== Whole-cell proteome of human AMO1 multiple myeloma cells (rows 1–404 of 5256) ==

AMO1 is a human multiple myeloma cell line, a malignant plasma-cell line. Whole cells were lysed and their proteins digested and measured without enrichment, as a reference for comparison with the surface-captured proteins in a search for immunotherapy targets such as CD70.

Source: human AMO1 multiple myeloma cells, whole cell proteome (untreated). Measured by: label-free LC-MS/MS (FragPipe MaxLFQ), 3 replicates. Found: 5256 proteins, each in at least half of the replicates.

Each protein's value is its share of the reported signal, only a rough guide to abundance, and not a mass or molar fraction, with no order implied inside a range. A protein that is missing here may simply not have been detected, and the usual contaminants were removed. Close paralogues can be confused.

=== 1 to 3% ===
- CLIC1 [O00299]
- GAPDH [P04406]
- H2AC21 [Q8IUE6]
- H2BC12 [O60814]

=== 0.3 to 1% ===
- ACTG1 [P63261]
- ATP5F1B [P06576]
- EEF1A1P5 [Q5VTE0]
- ENO1 [P06733]
- H1-4 [P10412]
- H1-5 [P16401]
- H2AZ1 [P0C0S5]
- H4C1 [P62805]
- HNRNPA1 [P09651]
- HNRNPA2B1 [P22626]
- HSP90AB1 [P08238]
- HSP90B1 [P14625]
- HSPA5 [P11021]
- HSPA9 [P38646]
- HSPD1 [P10809]
- LDHA [P00338]
- MIF [P14174]
- MZB1 [Q8WU39]
- NCL [P19338]
- NPM1 [P06748]
- P4HB [P07237]
- PGK1 [P00558]
- PPIA [P62937]
- RPLP1 [P05386]
- SET [Q01105]
- SUB1 [P53999]
- TMSB4X [P62328]
- TPI1 [P60174]
- TUBA1C [Q9BQE3]
- TUBA4A [P68366]
- TUBB [P07437]
- TXN [P10599]
- TXNDC5 [Q8NBS9]
- YWHAE [P62258]
- YWHAQ [P27348]

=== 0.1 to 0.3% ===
- ALDOA [P04075]
- ANP32A [P39687]
- ANP32E [Q9BTT0]
- ANXA5 [P08758]
- ANXA6 [P08133]
- ARF1 [P84077]
- ATP5F1A [P25705]
- ATP5PD [O75947]
- ATP5PF [P18859]
- BANF1 [O75531]
- BLTP3A [Q6BDS2]
- C1QBP [Q07021]
- CALR [P27797]
- CANX [P27824]
- CFL1 [P23528]
- CORO1A [P31146]
- COX5A [P20674]
- DBI [P07108]
- DDX39A [O00148]
- DLAT [P10515]
- EEF1A1 [P68104]
- EEF1B2 [P24534]
- EEF2 [P13639]
- EIF5A [P63241]
- ENSA [O43768]
- ERP29 [P30040]
- FUS [P35637]
- GDI2 [P50395]
- GPI [P06744]
- GSTP1 [P09211]
- H3C15 [Q71DI3]
- HLA-DRA [P01903]
- HMGB1 [P09429]
- HMGB2 [P26583]
- HNRNPC [P07910]
- HNRNPD [Q14103]
- HNRNPF [P52597]
- HNRNPH1 [P31943]
- HNRNPK [P61978]
- HNRNPM [P52272]
- HNRNPU [Q00839]
- HSP90AA1 [P07900]
- HSPA8 [P11142]
- HSPB1 [P04792]
- HSPE1 [P61604]
- HYOU1 [Q9Y4L1]
- LCP1 [P13796]
- LDHB [P07195]
- LGALS1 [P09382]
- LRRC59 [Q96AG4]
- MANF [P55145]
- MDH2 [P40926]
- MSN [P26038]
- MYL6 [P60660]
- NME1 [P15531]
- NME2 [P22392]
- PA2G4 [Q9UQ80]
- PDIA3 [P30101]
- PDIA4 [P13667]
- PDIA6 [Q15084]
- PFN1 [P07737]
- PGAM1 [P18669]
- PHB1 [P35232]
- PHB2 [Q99623]
- PKM [P14618]
- PPIB [P23284]
- PRDX1 [Q06830]
- PRDX2 [P32119]
- PRDX3 [P30048]
- PSME1 [Q06323]
- PSME2 [Q9UL46]
- PTMA [P06454]
- RAN [P62826]
- RBBP4 [Q09028]
- RPL14 [P50914]
- RPL31 [P62899]
- RPL7 [P18124]
- RPLP0 [P05388]
- RPLP2 [P05387]
- RPS10 [P46783]
- RPS16 [P62249]
- RPS18 [P62269]
- RPS19 [P39019]
- RPS2 [P15880]
- RPS25 [P62851]
- RPS27A [P62979]
- RPS28 [P62857]
- RPS5 [P46782]
- RPS7 [P62081]
- S100A11 [P31949]
- SDC1 [P18827]
- SERBP1 [Q8NC51]
- SHMT2 [P34897]
- SLC25A5 [P05141]
- SOD1 [P00441]
- SRP14 [P37108]
- SRSF1 [Q07955]
- SRSF2 [Q01130]
- SRSF3 [P84103]
- SSB [P05455]
- TAGLN2 [P37802]
- TGS1 [Q96RS0]
- TKT [P29401]
- TMSB10 [P63313]
- TUBB4A [P04350]
- TUFM [P49411]
- UCHL1 [P09936]
- VIM [P08670]
- WARS1 [P23381]
- XRCC5 [P13010]
- YBX1 [P67809]
- YWHAB [P31946]
- YWHAG [P61981]
- YWHAZ [P63104]

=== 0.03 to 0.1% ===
- AARS1 [P49588]
- ACAT1 [P24752]
- ACO2 [Q99798]
- ACTN4 [O43707]
- ADA [P00813]
- AGK [Q53H12]
- AHCY [P23526]
- AHNAK [Q09666]
- AIFM1 [O95831]
- AK2 [P54819]
- ALDOC [P09972]
- ALYREF [Q86V81]
- ANP32B [Q92688]
- ANXA2 [P07355]
- APEX1 [P27695]
- APRT [P07741]
- ARHGDIA [P52565]
- ARHGDIB [P52566]
- ATIC [P31939]
- ATOX1 [O00244]
- ATP5F1D [P30049]
- ATP5MF [P56134]
- B2M [P61769]
- BAX [Q07812]
- BTF3 [P20290]
- CALU [O43852]
- CBX3 [Q13185]
- CCS [O14618]
- CCT2 [P78371]
- CCT3 [P49368]
- CCT4 [P50991]
- CCT5 [P48643]
- CCT6A [P40227]
- CCT7 [Q99832]
- CD48 [P09326]
- CD59 [P13987]
- CD70 [P32970]
- CD74 [P04233]
- CDC42 [P60953]
- CIRBP [Q14011]
- CLTC [Q00610]
- CNDP2 [Q96KP4]
- CNPY2 [Q9Y2B0]
- COX4I1 [P13073]
- COX7A2 [P14406]
- CS [O75390]
- CYB5B [O43169]
- CYCS [P99999]
- DDOST [P39656]
- DDX5 [P17844]
- DHX15 [O43143]
- DHX9 [Q08211]
- DLD [P09622]
- DNAH6 [Q9C0G6]
- DUT [P33316]
- ECH1 [Q13011]
- EEF1D [P29692]
- EEF1G [P26641]
- EIF1 [P41567]
- EIF4A1 [P60842]
- EIF4A3 [P38919]
- EIF4B [P23588]
- ENO2 [P09104]
- ERH [P84090]
- ETFA [P13804]
- EWSR1 [Q01844]
- EZR [P15311]
- FABP5 [Q01469]
- FBL [P22087]
- FH [P07954]
- FKBP11 [Q9NYL4]
- FKBP1A [P62942]
- FKBP3 [Q00688]
- FKBP4 [Q02790]
- FLNA [P21333]
- FUBP1 [Q96AE4]
- GANAB [Q14697]
- GAR1 [Q9NY12]
- GARS1 [P41250]
- GATD3B [A0A0B4J2D5]
- GLO1 [Q04760]
- GLS [O94925]
- GOT1 [P17174]
- GOT2 [P00505]
- GSPT2 [Q8IYD1]
- H1-10 [Q92522]
- H2AC18 [Q6FI13]
- H2BC20P [Q6DN03]
- H3-7 [Q5TEC6]
- HADH [Q16836]
- HADHA [P40939]
- HADHB [P55084]
- HDGF [P51858]
- HLA-A [P04439]
- HLA-B [P01889]
- HLA-DRB1 [P01911]
- HNRNPA3 [P51991]
- HNRNPAB [Q99729]
- HNRNPDL [O14979]
- HNRNPL [P14866]
- HNRNPR [O43390]
- HSD17B10 [Q99714]
- ILF2 [Q12905]
- ILF3 [Q12906]
- KHSRP [Q92945]
- KPNB1 [Q14974]
- LAMP2 [P13473]
- LGALS3 [P17931]
- LGMN [Q99538]
- LMAN1 [P49257]
- LMAN2 [Q12907]
- LMNA [P02545]
- LONP1 [P36776]
- LRPPRC [P42704]
- LSP1 [P33241]
- MAP4 [P27816]
- MATR3 [P43243]
- MDH1 [P40925]
- MT-CO2 [P00403]
- MYH9 [P35579]
- NACA [E9PAV3]
- NAP1L1 [P55209]
- NAP1L4 [Q99733]
- NASP [P49321]
- NDUFAB1 [O14561]
- NHERF1 [O14745]
- NOLC1 [Q14978]
- NONO [Q15233]
- NOP56 [O00567]
- NUDT5 [Q9UKK9]
- NUTF2 [P61970]
- OXCT1 [P55809]
- PABPC4 [Q13310]
- PAFAH1B1 [P43034]
- PAFAH1B2 [P68402]
- PCBP1 [Q15365]
- PCBP2 [Q15366]
- PDHB [P11177]
- PEBP1 [P30086]
- PPA1 [Q15181]
- PRDX4 [Q13162]
- PRDX5 [P30044]
- PRDX6 [P30041]
- PRKAR2B [P31323]
- PRKCSH [P14314]
- PRPF8 [Q6P2Q9]
- PSIP1 [O75475]
- PSMA5 [P28066]
- PSMC1 [P62191]
- PSMC4 [P43686]
- PTBP1 [P26599]
- PTGES3 [Q15185]
- PTPN6 [P29350]
- RAB10 [P61026]
- RAB1A [P62820]
- RACK1 [P63244]
- RANBP1 [P43487]
- RAP1B [P61224]
- RBM8A [Q9Y5S9]
- RBMX [P38159]
- RCC2 [Q9P258]
- RPL10A [P62906]
- RPL11 [P62913]
- RPL12 [P30050]
- RPL13 [P26373]
- RPL13A [P40429]
- RPL15 [P61313]
- RPL17 [P18621]
- RPL18 [Q07020]
- RPL19 [P84098]
- RPL23 [P62829]
- RPL23A [P62750]
- RPL26 [P61254]
- RPL27 [P61353]
- RPL27A [P46776]
- RPL29 [P47914]
- RPL3 [P39023]
- RPL4 [P36578]
- RPL5 [P46777]
- RPL6 [Q02878]
- RPL7A [P62424]
- RPL8 [P62917]
- RPL9 [P32969]
- RPN1 [P04843]
- RPN2 [P04844]
- RPS11 [P62280]
- RPS12 [P25398]
- RPS13 [P62277]
- RPS14 [P62263]
- RPS15 [P62841]
- RPS15A [P62244]
- RPS17 [P08708]
- RPS20 [P60866]
- RPS21 [P63220]
- RPS24 [P62847]
- RPS27L [Q71UM5]
- RPS29 [P62273]
- RPS3 [P23396]
- RPS3A [P61247]
- RPS4X [P62701]
- RPS6 [P62753]
- RPS8 [P62241]
- RPS9 [P46781]
- RPSA [P08865]
- RUVBL1 [Q9Y265]
- S100A4 [P26447]
- SFPQ [P23246]
- SLC1A5 [Q15758]
- SLC3A2 [P08195]
- SNRNP70 [P08621]
- SNRPC [P09234]
- SNRPD2 [P62316]
- SNRPD3 [P62318]
- SNRPE [P62304]
- SNU13 [P55769]
- SRRM2 [Q9UQ35]
- SRSF6 [Q13247]
- SRSF7 [Q16629]
- SSBP1 [Q04837]
- SSR1 [P43307]
- SSR4 [P51571]
- STIP1 [P31948]
- STMN1 [P16949]
- SUCLG1 [P53597]
- SUMO2 [P61956]
- SYNCRIP [O60506]
- TALDO1 [P37837]
- TARS1 [P26639]
- TCP1 [P17987]
- TPD52 [P55327]
- TPD52L2 [O43399]
- TPM3 [P06753]
- TPM4 [P67936]
- TPP2 [P29144]
- TPR [P12270]
- TPT1 [P13693]
- TRA2B [P62995]
- TRIM28 [Q13263]
- TUBB2B [Q9BVA1]
- TXN2 [Q99757]
- U2AF2 [P26368]
- UBA1 [P22314]
- UBE2L3 [P68036]
- UFM1 [P61960]
- USP5 [P45974]
- VAPA [Q9P0L0]
- VCP [P55072]
- VDAC1 [P21796]
- VDAC2 [P45880]
- XRCC6 [P12956]
- YARS1 [P54577]

Histones, glycolytic enzymes (GAPDH, TPI1, ENO1, PGK1, LDHA), cytoskeletal proteins and chaperones lead, as expected for a whole proliferating cell. ER folding factors such as BiP, endoplasmin, TXNDC5, P4HB and PDIA6, together with the plasma-cell protein MZB1, reflect the large secretory apparatus of myeloma cells.